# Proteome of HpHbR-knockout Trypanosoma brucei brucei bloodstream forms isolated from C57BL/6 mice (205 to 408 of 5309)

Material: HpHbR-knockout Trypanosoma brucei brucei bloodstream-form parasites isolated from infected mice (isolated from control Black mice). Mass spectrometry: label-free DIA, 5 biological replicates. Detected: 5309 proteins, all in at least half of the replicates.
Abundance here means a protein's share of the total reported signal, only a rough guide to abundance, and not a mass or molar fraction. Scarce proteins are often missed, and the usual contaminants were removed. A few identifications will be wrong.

| gene name | description | amount (%) |
| --- | --- | --- |
| Tb927.8.1600 | lysyl-tRNA synthetase, putative | 0.089 |
| Tb927.5.1410 | 64 kDa invariant surface glycoprotein | 0.088 |
| Tb927.9.1810 | 60S ribosomal protein L35, putative | 0.087 |
| Tb927.10.2440 | Metacaspase-4 | 0.085 |
| Tb927.11.11475 | ribosomal protein S14p/S29e | 0.084 |
| Tb927.10.270 | 60S ribosomal protein L32, putative | 0.084 |
| Tb927.11.11820 | 40S ribosomal protein S17, putative | 0.084 |
| Tb927.6.5070 | Cytoskeleton-associated protein 52 kDa | 0.084 |
| Tb927.7.4420 | proteasome alpha 3 subunit, putative | 0.083 |
| Tb927.11.3310 | ubiquitin-conjugating enzyme, putative | 0.082 |
| Tb927.5.1810 | lysosomal/endosomal membrane protein p67 | 0.081 |
| Tb927.7.2650 | Cytoskeleton associated protein 51V | 0.08 |
| Tb927.10.8190 | T-complex protein 1, theta subunit, putative | 0.079 |
| ENCR | Putative enoyl-CoA reductase | 0.079 |
| Tb927.4.2000 | ruvB-like DNA helicase, putative | 0.079 |
| Tb927.11.9860 | EF-hand domain pair, putative | 0.079 |
| Tb11.0290 | 40S ribosomal protein S14, putative, chrXI additional, unordered contigs | 0.079 |
| Tb927.6.4480 | valyl-tRNA synthetase, putative | 0.077 |
| Tb927.8.2080 | Fungal tRNA ligase phosphodiesterase domain containing protein, putative | 0.077 |
| Tb927.11.6180 | 60S ribosomal protein L28, putative | 0.076 |
| Tb927.11.7380 | glycerol-3-phosphate dehydrogenase (FAD-dependent), mitochondrial | 0.075 |
| Tb927.7.3450 | protein I/6 | 0.075 |
| Tb927.7.5170 | 60S ribosomal protein L23a, 60S ribosomal protein L25 | 0.074 |
| Tb927.5.1000 | ubiquitin-conjugating enzyme E2, putative | 0.074 |
| Tb927.10.830 | adenylate kinase, putative | 0.074 |
| Tb927.10.4110 | 60S ribosomal protein L30 | 0.074 |
| Tb927.10.10390 | trypanothione reductase | 0.074 |
| Tb927.1.2100 | Calpain-like protein 1.1 | 0.072 |
| Tb927.10.14790 | metallo-peptidase, Clan MG, Family M24 | 0.071 |
| Tb927.4.3060 | hypothetical protein, conserved | 0.071 |
| Tb927.11.3230 | 60S ribosomal protein L44 | 0.071 |
| Tb927.7.5790 | protein disulfide isomerase, putative | 0.071 |
| Tb927.10.12960 | Ras-related protein Rab5A | 0.071 |
| Tb927.11.7170 | seryl-tRNA synthetase | 0.071 |
| Tb11.v5.0587 | protein kinase A regulatory subunit | 0.07 |
| Tb927.11.3570 | aminopeptidase, putative, metallo-peptidase, Clan MA(E) Family M1 | 0.07 |
| Tb927.9.5150 | 13 kDa ribonucleoprotein-associated protein, putative | 0.07 |
| Tb927.8.6180 | 60S ribosomal protein L26, putative | 0.07 |
| Tb11.v5.0270 | nucleoside hydrolase, putative | 0.07 |
| Tb927.10.6070 | universal minicircle sequence binding protein 1 | 0.069 |
| Tb11.v5.0468 | alpha tubulin, putative | 0.069 |
| Tb927.4.1270 | ruvB-like DNA helicase, putative | 0.069 |
| Tb927.11.740 | eukaryotic translation initiation factor 5A | 0.069 |
| Tb927.10.11700 | guanylate kinase, putative | 0.069 |
| Tb11.0880 | chrXI additional, unordered contigs, 60S ribosomal protein L21e, putative | 0.068 |
| Tb927.11.10025 | 60S ribosomal protein L29, putative | 0.068 |
| Tb927.10.12510 | P-type H+-ATPase, putative | 0.068 |
| Tb927.9.2520 | microtubule-associated protein | 0.068 |
| Tb927.5.1210 | short-chain dehydrogenase, putative | 0.068 |
| Tb927.3.2960 | inosine-adenosine-guanosine-nucleosidehydrolase | 0.067 |
| Tb927.3.4720 | dynamin-like protein 1 | 0.067 |
| Tb927.8.6760 | translationally-controlled tumor protein homolog, putative | 0.066 |
| Tb927.2.2770 | hypothetical protein, conserved | 0.066 |
| Tb927.9.11270 | t- complex protein 1 (eta subunit), putative, T-complex protein 1, eta subunit, putative | 0.066 |
| Tb927.11.8200 | ribosomal protein S26, putative | 0.065 |
| Tb927.10.1060 | T-complex protein 1, delta subunit, putative | 0.065 |
| Tb927.11.8440 | haloacid dehalogenase-like hydrolase, putative | 0.065 |
| FAZ1 | Flagellar attachment zone protein 1 | 0.065 |
| Tb927.11.4210 | U-box domain containing protein, putative | 0.065 |
| Tb927.9.5690 | 60S acidic ribosomal protein, putative | 0.065 |
| Tb927.11.7020 | proteasome alpha 7 subunit, putative | 0.064 |
| Tb927.10.1590 | ribosomal protein L36, putative | 0.064 |
| Tb10.v4.0035 | chrX additional, unordered contigs, stress-inducible protein STI1-like, putative | 0.063 |
| Tb05.5K5.150 | small GTP-binding protein, putative, BAC from homologous region on chr5 | 0.063 |
| Tb927.10.14820 | Mitochondrial ADP/ATP carrier protein 5c | 0.063 |
| Tb927.11.15480 | heat shock protein Hsp20, putative | 0.063 |
| Tb927.2.1170 | retrotransposon hot spot protein 5 (RHS5), putative | 0.062 |
| Tb927.11.11690 | Vacuolar proton pump subunit B, putative | 0.062 |
| Tb927.11.14250 | T-complex protein 1, epsilon subunit, putative | 0.062 |
| Tb927.10.13790 | hypothetical protein, conserved | 0.062 |
| Tb927.9.8720 | fructose-1,6-bisphosphatase | 0.062 |
| Tb927.11.1560 | 1,2-Dihydroxy-3-keto-5-methylthiopentene dioxygenase, putative | 0.061 |
| Tb927.11.15100 |  | 0.061 |
| Tb927.1.120 | retrotransposon hot spot protein 4 (RHS4), putative | 0.06 |
| Tb927.3.5550 | Intraflagellar transport protein 27 homolog | 0.06 |
| Tb927.5.1880 | Ecotin-like protein 2 | 0.06 |
| Tb927.8.760 | nucleolar RNA-binding protein | 0.06 |
| Tb927.7.6090 | eukaryotic translation initiation factor 3 subunit a | 0.06 |
| Tb927.5.1160 | Degradation arginine-rich protein for mis-folding, putative | 0.059 |
| Tb927.9.11000 | ras-related protein RAB7, putative | 0.059 |
| Tb927.11.2400 | Flabarin-like protein | 0.059 |
| Tb927.6.2360 | adenosine kinase, putative | 0.059 |
| Tb927.3.5340 | Hsc70-interacting protein (Hip), putative | 0.058 |
| Tb927.9.11540 | posterior and ventral edge protein 2 | 0.058 |
| Tb927.5.630 | acidic phosphatase, putative | 0.058 |
| Tb927.9.12110 | 6-phosphogluconate dehydrogenase, decarboxylating | 0.058 |
| Tb927.10.3710 | proteasome activator protein PA26 | 0.058 |
| Tb927.9.11230 | calmodulin-like protein, putative, EF hand containing protein | 0.057 |
| Tb927.9.4210 | fatty acyl CoA synthetase 3 | 0.057 |
| Tb927.8.4780 | Flagellar Member 3 | 0.057 |
| Tb927.9.5320 | nucleolar RNA binding protein, putative | 0.056 |
| Tb927.10.2190 | flagella associated protein FAP20 | 0.056 |
| Tb927.4.1080 | V-type ATPase, A subunit, putative | 0.056 |
| Tb927.7.3330 | Flagellar attachment zone protein 10 | 0.056 |
| Tb927.2.6000 | glycosylphosphatidylinositol-specific phospholipase C | 0.055 |
| Tb927.5.3810 | orotidine-5-phosphate decarboxylase/orotate phosphoribosyltransferase, putative, OMPDCase-OPRTase, putative | 0.055 |
| Tb927.10.14980 | intraflagellar transport protein 52 | 0.055 |
| Tb927.10.14180 | protein transport protein SEC13 | 0.055 |
| Tb11.v5.0741 | EF-hand domain pair, putative | 0.055 |
| Tb927.9.10010 | chaperone protein DnaJ, putative | 0.054 |
| Tb927.3.1590 | mitochondrial RNA binding complex 1 subunit | 0.054 |
| Tb927.8.1510 | ATP-dependent RNA helicase DBP2B, putative | 0.054 |
| Tb927.7.4290 | Nuclear distribution protein C homolog | 0.054 |
| Tb927.11.1980 | zinc finger protein ZC3H41 | 0.054 |
| Tb927.8.4330 | small GTP-binding protein Rab11 | 0.054 |
| Tb927.7.6570 | Enriched in surface-labeled proteome protein 17 | 0.054 |
| Tb927.2.510 | retrotransposon hot spot protein 4 (RHS4), putative | 0.053 |
| Tb927.10.390 | DUF2407 ubiquitin-like domain containing protein, putative | 0.053 |
| Tb11.v5.0420 | hypothetical protein, conserved | 0.053 |
| Tb927.11.2750 | Present in the outer mitochondrial membrane proteome 12 | 0.053 |
| Tb927.10.6800 | developmentally regulated GTP-binding protein, putative | 0.053 |
| Tb927.11.4910 | predicted ankyrin repeat family protein | 0.052 |
| Tb927.11.3240 | T-complex protein 1, zeta subunit, putative | 0.052 |
| Tb927.2.2510 | Mitochondrial outer membrane protein porin 1 | 0.052 |
| Tb11.v5.0684 | eukaryotic translation initiation factor 5, putative | 0.052 |
| Tb927.8.5880 | eukaryotic translation initiation factor 1A, putative | 0.052 |
| Tb927.9.8950 | CAAX prenyl protease 1, putative, metallo- peptidase, Clan M- Family M48 | 0.052 |
| Tb927.3.4000 | clathrin coat assembly protein ap19, putative | 0.051 |
| Tb927.10.1390 | Hypoxanthine-guanine-xanthine phosphoribosyltransferase | 0.051 |
| Tb927.10.13710 | Activator of Hsp90 ATPase, N-terminal/Activator of Hsp90 ATPase homolog 1-like protein, putative | 0.051 |
| Tb927.8.3750 | nucleolar protein 56 | 0.051 |
| Tb927.2.5060 | GTP binding protein, putative | 0.051 |
| Tb927.4.360 | 1,2-Dihydroxy-3-keto-5-methylthiopentene dioxygenase, putative | 0.051 |
| Tb927.10.12890 | bifunctional aminoacyl-tRNA synthetase, putative | 0.051 |
| Tb927.9.13070 | Heat shock factor binding 1 domain-containing protein | 0.051 |
| Tb927.3.3750 | paraflagellar rod component, putative | 0.051 |
| Tb927.9.10100 | SET domain protein 28 | 0.051 |
| Tb927.11.1890 | Serine-threonine kinase receptor-associated protein, putative | 0.051 |
| Tb927.7.2240 | hypothetical protein, conserved | 0.05 |
| Tb927.1.180 | retrotransposon hot spot protein 1 (RHS1), putative | 0.049 |
| Tb927.11.9640 | glycyl-tRNA synthetase, putative | 0.049 |
| Tb927.10.5360 | 40S ribosomal protein S10, putative | 0.049 |
| Tb927.4.760 | AP-1 adapter complex gamma subunit, putative | 0.049 |
| Tb927.11.13280 | Guide RNA binding protein 25 | 0.049 |
| Tb927.10.5460 | 60S ribosomal protein L24, putative | 0.048 |
| Tb927.5.3120 | eukaryotic translation initiation factor 2 beta subunit, putative | 0.048 |
| Tb927.9.6290 | arginine kinase | 0.048 |
| Tb927.3.5090 | tryparedoxin 2, putative | 0.048 |
| Tb927.5.1090 | threonyl-tRNA synthetase, putative | 0.048 |
| Tb05.5K5.130 | BAC from homologous region on chr5, paraflagellar rod component par4, putative | 0.048 |
| Tb927.11.3250 | dynein heavy chain, putative | 0.048 |
| Tb927.7.3410 | centrin-4 | 0.048 |
| Tb927.7.2340 | 40S ribosomal protein S15, putative | 0.047 |
| Tb927.10.1170 | intraflagellar transport protein 172 | 0.047 |
| Tb927.10.8930 | paraflagellar rod component, putative | 0.047 |
| Tb927.10.14030 | hypothetical protein, conserved | 0.047 |
| Tb927.11.550 | Suppressor of clathrin deficiency 6, putative | 0.047 |
| Tb927.6.1880 | aspartyl-tRNA synthetase, putative | 0.047 |
| Tb927.2.4210 | Phosphoenolpyruvate carboxykinase | 0.047 |
| Tb927.11.13250 | eukaryotic translation initiation factor 2 gamma, putative | 0.046 |
| Tb927.8.810 | radial spoke protein RSP9, putative | 0.046 |
| Tb927.8.1170 | eukaryotic translation initiation factor 3 subunit h | 0.046 |
| Tb927.4.1860 | ribosomal protein S19, putative | 0.045 |
| Tb927.11.1740 | intraflagellar transport protein 88 | 0.045 |
| Tb927.10.15180 | nucleosome assembly protein, putative | 0.045 |
| Tb927.11.12150 | flagellar pocket cytoskeletal protein bilbo1 | 0.044 |
| Tb927.8.2640 | ubiquitin-activating enzyme E1, putative | 0.044 |
| Tb927.11.6160 | eukaryotic release factor 3, putative | 0.044 |
| Tb927.11.500 | RNA-binding protein, UBP1 | 0.044 |
| Tb927.3.1010 | Cytoskeleton-associated protein 64 kDa | 0.044 |
| Tb927.6.2200 | DJ-1 family protein, putative | 0.044 |
| Tb927.9.5190 | proliferating cell nuclear antigen | 0.043 |
| Tb927.10.3370 | 60S acidic ribosomal protein P2, putative | 0.043 |
| Tb11.1220 | IQ calmodulin-binding protein | 0.043 |
| Tb11.1380 | Cytoskeleton-associated protein 46 kDa | 0.043 |
| Tb927.10.14390 | FACT complex subunit POB3 | 0.043 |
| Tb927.9.9820 | glyceraldehyde-3-phosphate dehydrogenase, putative | 0.042 |
| Tb927.9.5100 | cAMP-specific phosphodiesterase | 0.042 |
| Tb927.6.3140 | Ubiquitin-like protein 11 | 0.042 |
| Tb927.1.2230 | small myristoylated protein 1-1, Small kinetoplastid calpain-related protein 1-6 | 0.042 |
| Tb927.7.3980 | tc40 antigen-like, immunodominant antigen, putative | 0.042 |
| Tb927.10.2370 | Lupus La protein homolog, putative | 0.042 |
| Tb927.10.290 | proteasome alpha 2 subunit, putative | 0.041 |
| Tb927.10.15750 | Tripartite attachment complex protein 197 | 0.041 |
| Tb927.10.10850 | Protein argonaute-1 | 0.041 |
| Tb927.2.1180 | retrotransposon hot spot protein 3 (RHS3), putative | 0.041 |
| Tb927.4.3630 | serine threonine-protein phosphatase PP1, putative | 0.041 |
| Tb927.10.14750 | Fibrillarin 2 | 0.041 |
| Tb927.3.2600 | ATP-dependent DEAD/H RNA helicase, putative | 0.041 |
| Tb927.10.14500 | hypothetical protein, conserved | 0.041 |
| Tb927.10.15330 | CYTH domain containing protein, putative | 0.04 |
| Tb927.8.2030 | Posterior and Ventral Edge protein 1 | 0.04 |
| Tb927.10.10280 | Microtubule-associated repetitive protein 2 | 0.04 |
| Tb927.11.7080 | acidocalcisomal pyrophosphatase | 0.04 |
| Tb927.11.1990 | arginyl-tRNA synthetase, putative | 0.04 |
| Tb927.11.12530 | Flagellum attachment zone protein 3 | 0.04 |
| Tb927.9.9860 | 170 kDa glucose-regulated protein, putative | 0.04 |
| Tb927.9.12200 | 60S ribosomal subunit protein L31, putative | 0.04 |
| Tb927.9.7520 | hypothetical protein, conserved | 0.04 |
| Tb927.10.8950 | kinetoplast-associated protein 4 isoform 1 | 0.04 |
| Tb927.11.15130 | DnaJ homolog, putative | 0.04 |
| Tb11.v5.0231 | 75 kDa invariant surface glycoprotein, putative | 0.04 |
| Tb927.9.5210 | glutaminyl-tRNA synthetase, putative | 0.04 |
| Tb927.5.3220 | signal peptidase type I, putative | 0.04 |
| Tb927.3.2890 | radial spoke protein RSP10, putative | 0.04 |
| Tb927.5.2570 | eukaryotic translation initiation factor 3 subunit b | 0.039 |
| Tb927.9.9550 | EnigmRBP2 | 0.039 |
| Tb927.2.100 | retrotransposon hot spot protein 1 (RHS1), putative | 0.039 |
| Tb927.1.3200 | Suppressor of G2 allele of SKP1, putative | 0.039 |
| Tb927.9.7770 | spermidine synthase | 0.039 |
| Tb927.1.2670 | paralyzed flagella 16 | 0.039 |
| Tb927.2.380 | retrotransposon hot spot protein 2 (RHS2), putative | 0.039 |
| Tb927.5.3560 | vesicle-associated membrane protein, putative | 0.039 |
| Tb927.10.8540 | chaperone protein DnaJ, putative | 0.039 |